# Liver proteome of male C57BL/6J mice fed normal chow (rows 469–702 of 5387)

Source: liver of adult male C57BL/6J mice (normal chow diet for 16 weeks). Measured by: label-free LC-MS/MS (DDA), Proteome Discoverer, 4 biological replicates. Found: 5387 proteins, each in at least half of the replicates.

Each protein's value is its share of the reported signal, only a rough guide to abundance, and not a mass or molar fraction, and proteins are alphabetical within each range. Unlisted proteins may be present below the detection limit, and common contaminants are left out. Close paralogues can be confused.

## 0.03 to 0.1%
Gene name	Description
Aadat	Kynurenine/alpha-aminoadipate aminotransferase, mitochondrial
Acaa1b	Uncharacterized protein
Acaca	Acetyl-CoA carboxylase 1
Acad11	Acyl-Coenzyme A dehydrogenase family, member 11
Acsm5	Acyl-coenzyme A synthetase ACSM5, mitochondrial
Aimp2	Aminoacyl tRNA synthase complex-interacting multifunctional protein 2
Aldoa	Fructose-bisphosphate aldolase
Anp32a	Acidic leucine-rich nuclear phosphoprotein 32 family member A
Apob	Apolipoprotein B-100
Arf5	ADP-ribosylation factor 5
Arhgdia	Rho GDP-dissociation inhibitor 1
Atp11c	Phospholipid-transporting ATPase
Atp5me	ATP synthase F(0) complex subunit e, mitochondrial
Baat	Bile acid-CoA:amino acid N-acyltransferase
Bckdha	2-oxoisovalerate dehydrogenase subunit alpha
Cald1	Caldesmon 1
Cand1	Cullin-associated NEDD8-dissociated protein 1
Cap1	Adenylyl cyclase-associated protein 1
Cmbl	Carboxymethylenebutenolidase homolog
Cox6c	Cytochrome c oxidase subunit 6C
Cycs	Cytochrome c, somatic
Cyp2c23	Cytochrome P450 2C44
Cyp2c70	Cytochrome P450 2C70
Cyp4a12a	Cytochrome P450 4A12A
Cyp4a14	Cytochrome P450 4A14
Ddi2	Protein DDI1 homolog 2
Ddost	Dolichyl-diphosphooligosaccharide--protein glycosyltransferase 48 kDa subunit
Decr2	Peroxisomal 2,4-dienoyl-CoA reductase [(3E)-enoyl-CoA-producing]
Dnajb11	DnaJ homolog subfamily B member 11
Dpp4	Dipeptidyl peptidase 4
Eef1d	Elongation factor 1-delta
Egfr	Epidermal growth factor receptor
Eif3b	Eukaryotic translation initiation factor 3 subunit B
Fdx1	Adrenodoxin, mitochondrial
Fgg	Fibrinogen gamma chain
Fkbp4	Peptidyl-prolyl cis-trans isomerase FKBP4
Fmo1	Flavin-containing monooxygenase 1
Gcat	2-amino-3-ketobutyrate coenzyme A ligase, mitochondrial
Gk	glycerol kinase
Grpel1	GrpE protein homolog 1, mitochondrial
H6pd	Hexose-6-phosphate dehydrogenase (glucose 1-dehydrogenase)
Hagh	Hydroxyacyl glutathione hydrolase
Hebp1	Heme binding protein 1
Hint2	Histidine triad nucleotide binding protein 2
Hpx	Hemopexin
Iigp1	Interferon-gamma-inducible GTPase Ifgga1 protein
Mccc1	Methylcrotonoyl-CoA carboxylase subunit alpha, mitochondrial
Mccc2	Methylcrotonoyl-CoA carboxylase beta chain, mitochondrial
Mtarc1	Mitochondrial amidoxime-reducing component 1
Nadk2	NAD kinase 2, mitochondrial
Ndufa10	NADH dehydrogenase [ubiquinone] 1 alpha subcomplex subunit 10, mitochondrial
Ndufa9	NADH dehydrogenase [ubiquinone] 1 alpha subcomplex subunit 9, mitochondrial
Ndufs4	NADH dehydrogenase [ubiquinone] iron-sulfur protein 4, mitochondrial
Ndufs8	NADH dehydrogenase [ubiquinone] iron-sulfur protein 8, mitochondrial
Nit2	Omega-amidase NIT2
Oplah	5-oxoprolinase
Pbld2	Phenazine biosynthesis-like domain-containing protein 2
Pdha1	Pyruvate dehydrogenase E1 component subunit alpha
Pipox	Peroxisomal sarcosine oxidase
Ppp2r1a	Serine/threonine-protein phosphatase 2A 65 kDa regulatory subunit A alpha isoform
Prodh	Proline dehydrogenase 1, mitochondrial
Psma3	Proteasome subunit alpha type-3
Psmb7	Proteasome subunit beta type-7
Psmc2	26S proteasome regulatory subunit 7
Psmc5	26S proteasome regulatory subunit 8
Psmc6	26S proteasome regulatory subunit 10B
Psmd1	26S proteasome non-ATPase regulatory subunit 1
Psme1	Proteasome activator complex subunit 1
Ptbp1	Polypyrimidine tract-binding protein 1
Pura	Transcriptional activator protein Pur-alpha
Rab14	Ras-related protein Rab-14
Rnh1	Ribonuclease inhibitor
Rpl10a	Ribosomal protein
Rpl13a	Large ribosomal subunit protein uL13
Rpl14	60S ribosomal protein L14
Rpl18	Large ribosomal subunit protein eL18
Rpl23	Large ribosomal subunit protein uL14
Rpl31	60S ribosomal protein L31
Rps11	40S ribosomal protein S11
rps14	Ribosomal protein S14
Rps16	Rps16 protein
Rps2	Small ribosomal subunit protein uS5
Rps5	Small ribosomal subunit protein uS7
Sar1b	GTP-binding protein SAR1b
Sec14l4	SEC14-like protein 4
Serbp1	SERPINE1 mRNA-binding protein 1
Serpina1e	Alpha-1-antitrypsin 1-5
Sfxn1	Sideroflexin-1
Stard10	Stard10 protein
Stt3a	dolichyl-diphosphooligosaccharide--protein glycotransferase
Sult1d1	Sulfotransferase 1 family member D1
Tcp1	T-complex protein 1 subunit alpha
Tmt1b	Thiol S-methyltransferase TMT1B
Tomm70a	Mitochondrial import receptor subunit TOM70
Ttc36	Tetratricopeptide repeat protein 36
Ttpa	Tocopherol (Alpha) transfer protein
Tuba4a	Tubulin alpha chain
Tubb5	Tubulin beta-5 chain
Txndc5	Thioredoxin domain-containing protein 5
Uggt1	UDP-glucose:glycoprotein glucosyltransferase 1
Ugt1a6b	UDP-glucuronosyltransferase
Usp5	Ubiquitin carboxyl-terminal hydrolase 5
Vars1	Valine--tRNA ligase
Xylb	Xylulose kinase

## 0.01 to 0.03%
Gene	Name
Acot1	Acyl-coenzyme A thioesterase 1
Actr3	Uncharacterized protein
Adhfe1	Hydroxyacid-oxoacid transhydrogenase, mitochondrial
Akr1c19	Aldo-keto reductase family 1, member C19
Aldh5a1	Succinate-semialdehyde dehydrogenase, mitochondrial
Amacr	Alpha-methylacyl-CoA racemase
Anxa7	Annexin
Ap2b1	AP complex subunit beta
Arcn1	Coatomer subunit delta
Arf3	ADP-ribosylation factor 3
Atad3a	ATPase family AAA domain-containing protein 3A
Atic	Bifunctional purine biosynthesis protein ATIC
Atp5mg	ATP synthase subunit
Bsg	Basigin
C1qbp	Complement component 1 Q subcomponent-binding protein, mitochondrial
Cct6a	Chaperonin containing Tcp1, subunit 6a (Zeta)
Cct7	T-complex protein 1 subunit eta
Ces2c	Acylcarnitine hydrolase
Ces3b	Carboxylesterase 3B
Chchd3	MICOS complex subunit Mic19
Cluh	Clustered mitochondria protein homolog
Copb2	Coatomer subunit beta'
Copg1	Coatomer subunit gamma-1
Ctsd	Peptidase A1 domain-containing protein
Cyp2a5	Cytochrome P450
Cyp2c50	Cytochrome P450 2C50
Cyp2c67	Cytochrome P450, family 2, subfamily c, polypeptide 67
Cyp2j5	Cytochrome P450 2J5
Cyp3a13	Cytochrome P450 3A13
Cyp3a41a	Cytochrome P450 3A41
Cyp7b1	25-hydroxycholesterol 7-alpha-hydroxylase
Ddb1	DNA damage-binding protein 1
Ddx3x	RNA helicase
Dhfr	Dihydrofolate reductase
Dhrs4	Dehydrogenase/reductase SDR family member 4
Dnajc3	DnaJ homolog subfamily C member 3
Dnpep	Aspartyl aminopeptidase
Dpp3	Dipeptidyl peptidase 3
Dstn	Destrin
Ebp	3-beta-hydroxysteroid-Delta(8),Delta(7)-isomerase
Echdc3	Enoyl-CoA hydratase domain-containing protein 3, mitochondrial
Eif2s1	Eukaryotic translation initiation factor 2 subunit 1
Eif4b	RRM domain-containing protein
Erp44	Endoplasmic reticulum resident protein 44
Fabp2	Fatty acid-binding protein, intestinal
Fech	Ferrochelatase, mitochondrial
Galk1	Galactokinase 1
Galm	Galactose mutarotase
Gckr	Glucokinase regulatory protein
Gcn1	Stalled ribosome sensor GCN1
Gpd2	Glycerol-3-phosphate dehydrogenase, mitochondrial
Gsr	Glutathione reductase, mitochondrial
H2-D1	Histocompatibility 2, D region locus 1
Hsd17b11	Estradiol 17-beta-dehydrogenase 11
Hsd17b2	Estradiol 17-beta-dehydrogenase 2
Hsd3b3	3 beta-hydroxysteroid dehydrogenase/Delta 5-->4-isomerase type 3
Hsdl2	Hydroxysteroid dehydrogenase-like protein 2
Hspa1b	Heat shock 70 kDa protein 1B
Idh3a	Isocitrate dehydrogenase
Igh	Igh protein
Keg1	Glycine N-acyltransferase-like protein Keg1
Kif13b	Kinesin family member 13B
Ldhd	Probable D-lactate dehydrogenase, mitochondrial
Lrrc59	Leucine-rich repeat-containing protein 59
Lta4h	Leukotriene A-4 hydrolase
Man2a1	Alpha-mannosidase 2
Msn	Moesin
Mup19	Major urinary protein 19
Mup3	Major urinary protein 25
Nars1	Asparagine--tRNA ligase, cytoplasmic
Ndufb6	NADH dehydrogenase [ubiquinone] 1 beta subcomplex subunit 6
Ndufs2	NADH dehydrogenase [ubiquinone] iron-sulfur protein 2, mitochondrial
Nit1	Deaminated glutathione amidase
Nsfl1c	NSFL1 cofactor p47
Opa1	Dynamin-like GTPase OPA1, mitochondrial
Papss2	Bifunctional 3'-phosphoadenosine 5'-phosphosulfate synthase 2
Pcbd1	Pterin-4-alpha-carbinolamine dehydratase
Pdcd6ip	Programmed cell death 6-interacting protein
Pdia5	Protein disulfide-isomerase A5
Pdxk	Pyridoxal kinase
Pdzk1	PDZ domain containing 1
Pgd	6-phosphogluconate dehydrogenase, decarboxylating
Pgls	6-phosphogluconolactonase
Phyh	Phytanoyl-CoA dioxygenase, peroxisomal
Pm20d1	N-fatty-acyl-amino acid synthase/hydrolase PM20D1
Pon1	Serum paraoxonase/arylesterase 1
Ppa2	Inorganic pyrophosphatase 2, mitochondrial
Prdx4	Peroxiredoxin-4
Prep	Prolyl endopeptidase
Psma2	Proteasome subunit alpha type
Psma4	Proteasome subunit alpha type-4
Psma5	Proteasome subunit alpha type
Psmc3	26S proteasome regulatory subunit 6A
Psmc4	26S proteasome regulatory subunit 6B
Psmd11	Proteasome (Prosome, macropain) 26S subunit, non-ATPase, 11
Psmd13	26S proteasome non-ATPase regulatory subunit 13
Psmd3	26S proteasome non-ATPase regulatory subunit 3
Psmd6	26S proteasome non-ATPase regulatory subunit 6
Ptms	Parathymosin
Qars1	Glutamine--tRNA ligase
Rab7	Ras-related protein Rab-7a
Rad23b	UV excision repair protein RAD23 homolog B
Rmdn3	Regulator of microtubule dynamics protein 3
Rpl15	Ribosomal protein L15
Rpl18a	Large ribosomal subunit protein eL20
Rpl21	Large ribosomal subunit protein eL21
Rpl22	Ribosomal protein L22
Rpl24	TRASH domain-containing protein
Rpl29	Large ribosomal subunit protein eL29
Rpl30	Large ribosomal subunit protein eL30
Rpl7a	60S ribosomal protein L7a
Rps17	40S ribosomal protein S17
Rps19	40S ribosomal protein S19
Rps21	Small ribosomal subunit protein eS21
Sbds	Ribosome maturation protein SBDS
Scrn2	Secernin-2
Slc25a10	Mitochondrial dicarboxylate carrier
Slc25a15	Solute carrier family 25 member 15
Slc38a3	Sodium-coupled neutral amino acid transporter 3
St13	STI1 domain-containing protein
Suclg1	Succinate--CoA ligase [ADP/GDP-forming] subunit alpha, mitochondrial
Syncrip	Heterogeneous nuclear ribonucleoprotein Q
Tecr	Very-long-chain enoyl-CoA reductase
Thnsl2	Threonine synthase-like 2
Timm44	Mitochondrial import inner membrane translocase subunit TIM44
Tmem205	Transmembrane protein 205
Tpp2	Tripeptidyl-peptidase 2
Ttc38	Tetratricopeptide repeat protein 38
Ugt3a2	UDP-glucuronosyltransferase 3A2
Uso1	General vesicular transport factor p115